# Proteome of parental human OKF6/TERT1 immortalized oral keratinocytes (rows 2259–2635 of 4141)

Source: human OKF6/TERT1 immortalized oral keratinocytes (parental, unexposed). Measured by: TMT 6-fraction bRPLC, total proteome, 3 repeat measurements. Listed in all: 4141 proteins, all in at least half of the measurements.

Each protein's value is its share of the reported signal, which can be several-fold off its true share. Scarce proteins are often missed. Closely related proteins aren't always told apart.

gene,name,amount (ppm),seen in
YBX3,Y-box-binding protein 3,65,3/3
SHC1,SHC-transforming protein 1,65,3/3
CLIP2,CAP-Gly domain-containing linker protein 2,65,3/3
PHLDA1,Pleckstrin homology-like domain family A member 1,65,3/3
MRPL49,Large ribosomal subunit protein mL49,65,3/3
NOL7,U3 small nucleolar RNA-associated protein NOL7,65,3/3
WDR33,pre-mRNA 3' end processing protein WDR33,65,3/3
FOXK1,Forkhead box protein K1,65,3/3
COL12A1,collagen alpha-1(XII) chain isoform X1,65,3/3
NLE1,Notchless protein homolog 1,64,3/3
WASL,Actin nucleation-promoting factor WASL,64,3/3
TBL3,Transducin beta-like protein 3,64,3/3
CTCF,Transcriptional repressor CTCF,64,3/3
STXBP3,Syntaxin-binding protein 3,64,3/3
PRCP,Lysosomal Pro-X carboxypeptidase,64,3/3
SNRPC,U1 small nuclear ribonucleoprotein C,64,3/3
EMC7,Endoplasmic reticulum membrane protein complex subunit 7,64,3/3
TBC1D10B,TBC1 domain family member 10B,64,3/3
RBM12,RNA-binding protein 12,64,3/3
PYM1,Partner of Y14 and mago,64,3/3
GOLIM4,Golgi integral membrane protein 4 isoform X1,64,3/3
MRPL9,Large ribosomal subunit protein bL9m,64,3/3
VPS25,Vacuolar protein-sorting-associated protein 25,64,3/3
NDUFA2,NADH dehydrogenase [ubiquinone] 1 alpha subcomplex subunit 2,63,3/3
HEXIM1,Protein HEXIM1,63,3/3
ACAA2,"3-ketoacyl-CoA thiolase, mitochondrial",63,3/3
NDUFB9,NADH dehydrogenase [ubiquinone] 1 beta subcomplex subunit 9,63,3/3
KRI1,Protein KRI1 homolog,63,3/3
PIK3C2A,Phosphatidylinositol 4-phosphate 3-kinase C2 domain-containing subunit alpha,63,3/3
UROD,Uroporphyrinogen decarboxylase,63,3/3
MOB3A,MOB kinase activator 3A,63,3/3
ISOC1,Isochorismatase domain-containing protein 1,63,3/3
SDCBP,syntenin-1 isoform X1,63,3/3
MRPS25,Small ribosomal subunit protein mS25,63,3/3
NECAP2,Adaptin ear-binding coat-associated protein 2,63,3/3
PBRM1,protein polybromo-1 isoform X1,63,3/3
SEPTIN10,Septin-10,62,3/3
MPZL1,Myelin protein zero-like protein 1,62,3/3
RAD21,Double-strand-break repair protein rad21 homolog,62,3/3
ZFR,Zinc finger RNA-binding protein,62,3/3
GPC1,Glypican-1,62,3/3
EPN1,Epsin-1,62,3/3
APP,Amyloid-beta precursor protein,62,3/3
LSM14A,protein LSM14 homolog A isoform X1,62,3/3
PIN4,Peptidyl-prolyl cis-trans isomerase NIMA-interacting 4,62,3/3
TIMM21,Mitochondrial import inner membrane translocase subunit Tim21,62,3/3
BCL2L1,Bcl-2-like protein 1,62,3/3
TMX2,Thioredoxin-related transmembrane protein 2,62,3/3
MRPS15,Small ribosomal subunit protein uS15m,62,3/3
CDK9,Cyclin-dependent kinase 9,62,3/3
LIG3,DNA ligase 3 isoform X1,62,3/3
NDUFB6,NADH dehydrogenase [ubiquinone] 1 beta subcomplex subunit 6,62,3/3
RILPL1,RILP-like protein 1 isoform X1,62,3/3
RRP9,U3 small nucleolar RNA-interacting protein 2,62,3/3
CTAGE5,cTAGE family member 5 isoform X1,61,3/3
SUPT6H,Transcription elongation factor SPT6,61,3/3
HSPA14,Heat shock 70 kDa protein 14,61,3/3
RAP1B,Ras-related protein Rap-1b,61,3/3
HIP1R,Huntingtin-interacting protein 1-related protein,61,3/3
GTF3C5,General transcription factor 3C polypeptide 5,61,3/3
NEDD8-MDP1,NEDD8-MDP1 protein,61,3/3
ABHD14B,Putative protein-lysine deacylase ABHD14B,61,3/3
GPHN,gephyrin isoform X1,61,3/3
ARHGAP29,Rho GTPase-activating protein 29,61,3/3
NRAS,GTPase NRas,60,3/3
MRPL13,Large ribosomal subunit protein uL13m,60,3/3
EXOSC9,Exosome complex component RRP45,60,3/3
SETD3,Actin-histidine N-methyltransferase,60,3/3
ZC2HC1A,zinc finger C2HC domain-containing protein 1A isoform X1,60,3/3
FAHD1,"Oxaloacetate tautomerase FAHD1, mitochondrial",60,3/3
HBS1L,HBS1-like protein,60,3/3
TRA2A,Transformer-2 protein homolog alpha,60,3/3
MECR,"trans-2-enoyl-CoA reductase, mitochondrial isoform X3",60,3/3
MGAT1,"Alpha-1,3-mannosyl-glycoprotein 2-beta-N-acetylglucosaminyltransferase",60,3/3
FRG1,Protein FRG1,60,3/3
ZC3H18,Zinc finger CCCH domain-containing protein 18,59,3/3
ADISSP,Adipose-secreted signaling protein,59,3/3
POGLUT2,Protein O-glucosyltransferase 2,59,3/3
SEMA4B,Semaphorin-4B,59,3/3
PUS1,Pseudouridylate synthase 1 homolog,59,3/3
DAPK3,Death-associated protein kinase 3,59,3/3
CDC23,Cell division cycle protein 23 homolog,59,3/3
NDUFA13,NADH dehydrogenase [ubiquinone] 1 alpha subcomplex subunit 13,59,3/3
POLE3,DNA polymerase epsilon subunit 3,59,3/3
NOC4L,Nucleolar complex protein 4 homolog,59,3/3
RPS6KA3,ribosomal protein S6 kinase alpha-3 isoform X1,59,3/3
GNA13,Guanine nucleotide-binding protein subunit alpha-13,59,3/3
RNASEH2A,Ribonuclease H2 subunit A,59,3/3
GCLM,glutamate--cysteine ligase regulatory subunit isoform X1,59,3/3
GOLGA2,golgin subfamily A member 2 isoform X1,59,3/3
TRIM29,tripartite motif-containing protein 29 isoform X1,58,3/3
TRIM47,E3 ubiquitin-protein ligase TRIM47,58,3/3
LIMS1,LIM and senescent cell antigen-like-containing domain protein 1 isoform X1,58,3/3
POLR1A,DNA-directed RNA polymerase I subunit RPA1,58,3/3
ZFYVE19,Abscission/NoCut checkpoint regulator,58,3/3
DSC3,Desmocollin-3,58,3/3
CNPY2,Protein canopy homolog 2,58,3/3
CAMSAP2,Calmodulin-regulated spectrin-associated protein 2,58,3/3
C11orf68,UPF0696 protein C11orf68,58,3/3
H2AC21,Histone H2A type 2-B,58,3/3
SUN2,SUN domain-containing protein 2,58,3/3
PARP9,Protein mono-ADP-ribosyltransferase PARP9,58,3/3
TMEM189-UBE2V1,TMEM189-UBE2V1 fusion protein,58,3/3
PPP2R5D,Serine/threonine-protein phosphatase 2A 56 kDa regulatory subunit delta isoform,58,3/3
HACD3,Very-long-chain (3R)-3-hydroxyacyl-CoA dehydratase 3,58,3/3
PSMG1,Proteasome assembly chaperone 1,58,3/3
VPS28,Vacuolar protein sorting-associated protein 28 homolog,57,3/3
CBL,E3 ubiquitin-protein ligase CBL,57,3/3
ATF1,cyclic AMP-dependent transcription factor ATF-1 isoform X1,57,3/3
ADD1,Alpha-adducin,57,3/3
MCU,"calcium uniporter protein, mitochondrial isoform X1",57,3/3
NDUFAB1,"acyl carrier protein, mitochondrial isoform X1",57,3/3
PGP,Glycerol-3-phosphate phosphatase,57,3/3
MAP3K20,Mitogen-activated protein kinase kinase kinase 20,57,3/3
POLR2C,DNA-directed RNA polymerase II subunit RPB3,57,3/3
EPS15,epidermal growth factor receptor substrate 15 isoform X1,57,3/3
DYNLRB1,Dynein light chain roadblock-type 1,57,3/3
DHX36,ATP-dependent DNA/RNA helicase DHX36,57,3/3
MRPL15,Large ribosomal subunit protein uL15m,57,3/3
CYB5A,Cytochrome b5,57,3/3
DDX41,Probable ATP-dependent RNA helicase DDX41,56,3/3
WDR46,WD repeat-containing protein 46 isoform X1,56,3/3
DIMT1,Dimethyladenosine transferase,56,3/3
GHITM,Growth hormone-inducible transmembrane protein,56,3/3
SQLE,Squalene monooxygenase,56,3/3
SEC24A,Protein transport protein Sec24A,56,3/3
RNF20,E3 ubiquitin-protein ligase BRE1A,56,3/3
RSF1,Remodeling and spacing factor 1,56,3/3
UTP11,Probable U3 small nucleolar RNA-associated protein 11,56,3/3
HOOK3,Protein Hook homolog 3,56,3/3
OXA1L,Mitochondrial inner membrane protein OXA1L,56,3/3
UTP4,U3 small nucleolar RNA-associated protein 4 homolog,56,3/3
INTS3,integrator complex subunit 3 isoform X1,56,3/3
GEMIN4,gem-associated protein 4 isoform X1,56,3/3
NUP85,Nuclear pore complex protein Nup85,56,3/3
HINT2,Adenosine 5'-monophosphoramidase HINT2,55,3/3
BPHL,Serine hydrolase BPHL,55,3/3
DPP7,dipeptidyl peptidase 2 isoform X1,55,3/3
WASHC5,WASH complex subunit 5,55,3/3
CERT1,Ceramide transfer protein,55,3/3
ACTR1B,Beta-centractin,55,3/3
GCDH,"glutaryl-CoA dehydrogenase, mitochondrial isoform X1",55,3/3
QKI,KH domain-containing RNA-binding protein QKI,55,3/3
RABGGTA,Geranylgeranyl transferase type-2 subunit alpha,55,3/3
ATP6V1H,V-type proton ATPase subunit H,55,3/3
DHRS7B,dehydrogenase/reductase SDR family member 7B isoform X2,55,3/3
PSMB10,Proteasome subunit beta type-10,55,3/3
NMD3,60S ribosomal export protein NMD3 isoform 1,55,3/3
RPL36AL,Ribosomal protein eL42-like,55,3/3
PKP1,Plakophilin-1,54,3/3
DDX47,Probable ATP-dependent RNA helicase DDX47,54,3/3
DNAAF10,Dynein axonemal assembly factor 10,54,3/3
NSA2,ribosome biogenesis protein NSA2 homolog isoform X1,54,3/3
CLNS1A,Methylosome subunit pICln,54,3/3
TMA7,Translation machinery-associated protein 7,54,3/3
MIPEP,Mitochondrial intermediate peptidase,54,3/3
COPS7B,COP9 signalosome complex subunit 7b isoform f,54,3/3
DIS3L2,DIS3-like exonuclease 2,54,3/3
CFDP1,Craniofacial development protein 1,54,3/3
EEFSEC,Selenocysteine-specific elongation factor,54,3/3
SUMF2,sulfatase-modifying factor 2 isoform X1,54,3/3
SAA2-SAA4,SAA2-SAA2 protein precursor,54,3/3
WBP11,WW domain-binding protein 11,54,3/3
CHMP3,Charged multivesicular body protein 3,54,3/3
TIMM10,Mitochondrial import inner membrane translocase subunit Tim10,54,3/3
BROX,BRO1 domain-containing protein BROX isoform X3,54,3/3
PATL1,Protein PAT1 homolog 1,54,3/3
TOR1A,Torsin-1A,54,3/3
LIMA1,LIM domain and actin-binding protein 1,53,3/3
ARMC1,Armadillo repeat-containing protein 1,53,3/3
LTN1,E3 ubiquitin-protein ligase listerin,53,3/3
TBC1D2,TBC1 domain family member 2A,53,3/3
SUPT5H,Transcription elongation factor SPT5,53,3/3
C9orf78,Splicing factor C9orf78,53,3/3
EXOSC6,Exosome complex component MTR3,53,3/3
NDUFS6,"NADH dehydrogenase [ubiquinone] iron-sulfur protein 6, mitochondrial",53,3/3
GPKOW,G patch domain and KOW motifs-containing protein isoform X1,53,3/3
RBM42,RNA-binding protein 42,53,3/3
TMEM87A,transmembrane protein 87A isoform X1,53,3/3
FAH,Fumarylacetoacetase,53,3/3
CTPS2,CTP synthase 2 isoform X1,53,3/3
TM9SF4,Transmembrane 9 superfamily member 4,53,3/3
CIRBP,Cold-inducible RNA-binding protein,53,3/3
CARD6,Caspase recruitment domain-containing protein 6,53,3/3
TNPO3,Transportin-3,53,3/3
S100A9,Protein S100-A9,53,3/3
DHX38,Pre-mRNA-splicing factor ATP-dependent RNA helicase PRP16,53,3/3
MARK3,MAP/microtubule affinity-regulating kinase 3,53,3/3
ISCU,Iron-sulfur cluster assembly enzyme ISCU,53,3/3
SHTN1,Shootin-1,53,3/3
UXT,Protein UXT,53,3/3
UFSP2,Ufm1-specific protease 2,53,3/3
RIN1,Ras and Rab interactor 1,52,3/3
NT5C3A,Cytosolic 5'-nucleotidase 3A,52,3/3
NKRF,NF-kappa-B-repressing factor,52,3/3
RNF40,E3 ubiquitin-protein ligase BRE1B,52,3/3
SLIRP,"SRA stem-loop-interacting RNA-binding protein, mitochondrial",52,3/3
MYH11,Myosin-11,52,3/3
PACSIN3,Protein kinase C and casein kinase substrate in neurons protein 3,52,3/3
PURB,Transcriptional regulator protein Pur-beta,52,3/3
DNAJA3,"DnaJ homolog subfamily A member 3, mitochondrial",52,3/3
APPL1,DCC-interacting protein 13-alpha,52,3/3
EIF3K,Eukaryotic translation initiation factor 3 subunit K,52,3/3
PCCA,"propionyl-CoA carboxylase alpha chain, mitochondrial isoform X1",52,3/3
HYPK,Huntingtin-interacting protein K,52,3/3
UCK2,Uridine-cytidine kinase 2,52,3/3
UBE2C,Ubiquitin-conjugating enzyme E2 C,52,3/3
TSC22D4,TSC22 domain family protein 4,52,3/3
NDUFB4,NADH dehydrogenase [ubiquinone] 1 beta subcomplex subunit 4,52,3/3
SERF2,Small EDRK-rich factor 2,52,3/3
GOLPH3L,Golgi phosphoprotein 3-like isoform X1,52,3/3
RPAP3,RNA polymerase II-associated protein 3,52,3/3
PPIG,Peptidyl-prolyl cis-trans isomerase G,52,3/3
ANK3,ankyrin-3 isoform X1,52,3/3
TMUB1,Transmembrane and ubiquitin-like domain-containing protein 1,52,3/3
LRRC8C,volume-regulated anion channel subunit LRRC8C isoform X1,52,3/3
DDB2,DNA damage-binding protein 2,52,3/3
PPM1A,protein phosphatase 1A isoform X1,52,3/3
TBC1D23,TBC1 domain family member 23,51,3/3
AATF,Protein AATF,51,3/3
HMGN4,High mobility group nucleosome-binding domain-containing protein 4,51,3/3
GALNT1,Polypeptide N-acetylgalactosaminyltransferase 1,51,3/3
PPWD1,Peptidylprolyl isomerase domain and WD repeat-containing protein 1,51,3/3
MRPS35,Small ribosomal subunit protein mS35,51,3/3
RAB8A,Ras-related protein Rab-8A,51,3/3
CPSF3,cleavage and polyadenylation specificity factor subunit 3 isoform d,51,3/3
FAM114A2,Protein FAM114A2,51,3/3
NDUFB11,"NADH dehydrogenase [ubiquinone] 1 beta subcomplex subunit 11, mitochondrial",51,3/3
RAC1,Ras-related C3 botulinum toxin substrate 1,51,3/3
RAB31,Ras-related protein Rab-31,51,3/3
CEBPB,CCAAT/enhancer-binding protein beta,51,2/3
ARHGAP18,rho GTPase-activating protein 18 isoform X1,51,3/3
GOLPH3,Golgi phosphoprotein 3,51,3/3
ELMO3,Engulfment and cell motility protein 3,51,3/3
NOL10,Nucleolar protein 10,51,3/3
RELA,Transcription factor p65,51,3/3
PANX1,Pannexin-1,51,3/3
SMARCC1,SWI/SNF complex subunit SMARCC1,51,3/3
L2HGDH,"L-2-hydroxyglutarate dehydrogenase, mitochondrial",51,3/3
COX7A2,"Cytochrome c oxidase subunit 7A2, mitochondrial",51,3/3
UBE2R2,Ubiquitin-conjugating enzyme E2 R2,51,3/3
RIF1,Telomere-associated protein RIF1,50,3/3
NDUFA12,NADH dehydrogenase [ubiquinone] 1 alpha subcomplex subunit 12,50,3/3
PPM1B,protein phosphatase 1B isoform X1,50,3/3
SCAMP1,Secretory carrier-associated membrane protein 1,50,3/3
SIN3A,Paired amphipathic helix protein Sin3a,50,3/3
OPA3,Optic atrophy 3 protein,50,3/3
TOR1AIP2,Torsin-1A-interacting protein 2,50,3/3
CDK2,cyclin-dependent kinase 2 isoform X1,50,3/3
DNAJC10,DnaJ homolog subfamily C member 10,50,3/3
ANKFY1,rabankyrin-5 isoform X1,50,3/3
LARP7,La-related protein 7,50,3/3
ITGA5,Integrin alpha-5,50,3/3
LPP,lipoma-preferred partner isoform X1,50,3/3
MRPS23,Small ribosomal subunit protein mS23,50,3/3
DDR1,epithelial discoidin domain-containing receptor 1 isoform X1,50,3/3
MTCH1,mitochondrial carrier homolog 1 isoform X1,50,3/3
MLF2,Myeloid leukemia factor 2,50,3/3
TRMT1,tRNA (guanine(26)-N(2))-dimethyltransferase,49,3/3
NHSL3,NHS-like protein 3,49,3/3
RPRD1B,Regulation of nuclear pre-mRNA domain-containing protein 1B,49,3/3
MICAL1,[F-actin]-monooxygenase MICAL1,49,3/3
SYAP1,Synapse-associated protein 1,49,3/3
GNE,Bifunctional UDP-N-acetylglucosamine 2-epimerase/N-acetylmannosamine kinase,49,3/3
DPM1,Dolichol-phosphate mannosyltransferase subunit 1,49,3/3
MOCS2,Molybdopterin synthase catalytic subunit,49,3/3
CSRP2,Cysteine and glycine-rich protein 2,49,3/3
DLGAP4,Disks large-associated protein 4,49,3/3
UFC1,Ubiquitin-fold modifier-conjugating enzyme 1,49,3/3
HSD17B7,3-keto-steroid reductase/17-beta-hydroxysteroid dehydrogenase 7,49,3/3
RFK,Riboflavin kinase,49,3/3
ECHDC1,Ethylmalonyl-CoA decarboxylase,49,3/3
CHD1,chromodomain-helicase-DNA-binding protein 1 isoform X1,49,3/3
MPHOSPH10,U3 small nucleolar ribonucleoprotein protein MPP10,49,3/3
RAB5B,Ras-related protein Rab-5B,49,3/3
NFU1,"NFU1 iron-sulfur cluster scaffold homolog, mitochondrial",49,3/3
ARPP19,cAMP-regulated phosphoprotein 19,49,3/3
KIAA1217,sickle tail protein homolog isoform X1,49,3/3
RRP7A,Ribosomal RNA-processing protein 7 homolog A,49,3/3
MAIP1,"m-AAA protease-interacting protein 1, mitochondrial",48,3/3
LSM14B,protein LSM14 homolog B isoform X1,48,3/3
CCDC25,Coiled-coil domain-containing protein 25,48,3/3
PNO1,RNA-binding protein PNO1,48,3/3
GOSR1,Golgi SNAP receptor complex member 1 isoform X1,48,3/3
RFTN1,Raftlin,48,3/3
ELOA,Elongin-A,48,3/3
PLRG1,Pleiotropic regulator 1,48,3/3
PRPSAP1,Phosphoribosyl pyrophosphate synthase-associated protein 1,48,3/3
HACL1,2-hydroxyacyl-CoA lyase 1,48,3/3
HCCS,Holocytochrome c-type synthase,48,3/3
IMP3,U3 small nucleolar ribonucleoprotein protein IMP3,48,3/3
TMEM97,Sigma intracellular receptor 2,48,3/3
MRPL46,Large ribosomal subunit protein mL46,48,3/3
PUM1,Pumilio homolog 1,48,3/3
TOMM20,Mitochondrial import receptor subunit TOM20 homolog,48,3/3
LCMT1,Leucine carboxyl methyltransferase 1,48,3/3
WDR70,WD repeat-containing protein 70,48,3/3
LGMN,Legumain,48,3/3
ARL6IP1,ADP-ribosylation factor-like protein 6-interacting protein 1,48,3/3
ANAPC7,Anaphase-promoting complex subunit 7,48,3/3
TOLLIP,Toll-interacting protein,47,3/3
DCTD,deoxycytidylate deaminase isoform X1,47,3/3
NUDCD2,NudC domain-containing protein 2,47,3/3
TBC1D9B,TBC1 domain family member 9B,47,3/3
RBM3,RNA-binding protein 3,47,3/3
EXOC7,Exocyst complex component 7,47,3/3
GPX4,"phospholipid hydroperoxide glutathione peroxidase, mitochondrial isoform C precursor",47,3/3
TKFC,triokinase/FMN cyclase isoform X2,47,3/3
VPS33B,Vacuolar protein sorting-associated protein 33B,47,3/3
PREB,Guanine nucleotide-exchange factor SEC12,47,3/3
CUTA,Protein CutA,47,3/3
FASTKD2,"FAST kinase domain-containing protein 2, mitochondrial",47,3/3
PTTG1IP,Pituitary tumor-transforming gene 1 protein-interacting protein,47,3/3
CBX1,Chromobox protein homolog 1,47,3/3
ABI1,Abl interactor 1,47,3/3
KIF1B,Kinesin-like protein KIF1B,47,3/3
MRPL38,Large ribosomal subunit protein mL38,46,3/3
MPHOSPH6,M-phase phosphoprotein 6,46,3/3
CCS,Copper chaperone for superoxide dismutase,46,3/3
POLD1,DNA polymerase delta catalytic subunit 2,46,3/3
CRAT,carnitine O-acetyltransferase isoform X1,46,3/3
ARMC10,armadillo repeat-containing protein 10 isoform X1,46,3/3
DPAGT1,UDP-N-acetylglucosamine--dolichyl-phosphate N-acetylglucosaminephosphotransferase isoform X1,46,3/3
CSTF1,Cleavage stimulation factor subunit 1,46,3/3
GATAD2A,transcriptional repressor p66-alpha isoform X2,46,3/3
ATP2B1,Plasma membrane calcium-transporting ATPase 1,46,3/3
BCL10,B-cell lymphoma/leukemia 10 isoform X1,46,3/3
PPP2R5C,serine/threonine-protein phosphatase 2A 56 kDa regulatory subunit gamma isoform isoform X1,46,3/3
XRCC1,DNA repair protein XRCC1,46,3/3
CCDC127,Coiled-coil domain-containing protein 127,46,3/3
RRP15,RRP15-like protein,46,3/3
GPX8,probable glutathione peroxidase 8 isoform X1,46,3/3
PRMT3,Protein arginine N-methyltransferase 3,46,3/3
UBA7,Ubiquitin-like modifier-activating enzyme 7,46,3/3
F3,Tissue factor,46,3/3
PRCC,proline-rich protein PRCC isoform X1,46,3/3
EMB,Embigin,46,3/3
ZW10,Centromere/kinetochore protein zw10 homolog,46,3/3
NUP188,Nucleoporin NUP188,46,3/3
PELP1,"Proline-, glutamic acid- and leucine-rich protein 1",46,3/3
PI4KA,phosphatidylinositol 4-kinase alpha isoform X1,46,3/3
MTIF2,"Translation initiation factor IF-2, mitochondrial",46,3/3
AMPD2,AMP deaminase 2,46,3/3
NCBP2,Nuclear cap-binding protein subunit 2,46,3/3
TMA16,Translation machinery-associated protein 16,46,3/3
LRP1,prolow-density lipoprotein receptor-related protein 1 isoform X1,46,3/3
YES1,Tyrosine-protein kinase Yes,46,3/3
UTP3,Something about silencing protein 10,46,3/3
MTPAP,"Poly(A) RNA polymerase, mitochondrial",45,3/3
TRIM32,E3 ubiquitin-protein ligase TRIM32,45,3/3
ATRAID,All-trans retinoic acid-induced differentiation factor,45,3/3
CANT1,Soluble calcium-activated nucleotidase 1,45,3/3
RABL6,Rab-like protein 6,45,3/3
ATG3,Ubiquitin-like-conjugating enzyme ATG3,45,3/3
PTK7,Inactive tyrosine-protein kinase 7,45,3/3
SUN1,SUN domain-containing protein 1,45,3/3
FST,follistatin isoform X1,45,3/3
C1D,Nuclear nucleic acid-binding protein C1D,45,3/3
STAT1,signal transducer and activator of transcription 1-alpha/beta isoform X1,45,3/3
PLA2G4A,cytosolic phospholipase A2 isoform X1,45,3/3
LSM3,U6 snRNA-associated Sm-like protein LSm3,45,3/3
AP1M2,AP-1 complex subunit mu-2,45,3/3
PARN,Poly(A)-specific ribonuclease PARN,45,3/3
COG4,Conserved oligomeric Golgi complex subunit 4,45,3/3
DOCK5,dedicator of cytokinesis protein 5 isoform X1,45,3/3
SLC25A4,ADP/ATP translocase 1,45,3/3
NME1,Nucleoside diphosphate kinase A,45,3/3
MRPS10,"28S ribosomal protein S10, mitochondrial isoform X1",44,3/3
FLNB,Filamin-B,44,3/3
MTSS1,metastasis suppressor protein 1 isoform X1,44,3/3
TEX264,testis-expressed sequence 264 protein isoform X1,44,3/3
BRCC3,lys-63-specific deubiquitinase BRCC36 isoform X2,44,3/3
RBFOX1,RNA binding protein fox-1 homolog 1 isoform X1,44,3/3
RAB4A,Ras-related protein Rab-4A,44,3/3
HELZ2,3'-5' exoribonuclease HELZ2,44,3/3
NELFA,negative elongation factor A isoform X1,44,3/3
MRPS17,Small ribosomal subunit protein uS17m,44,3/3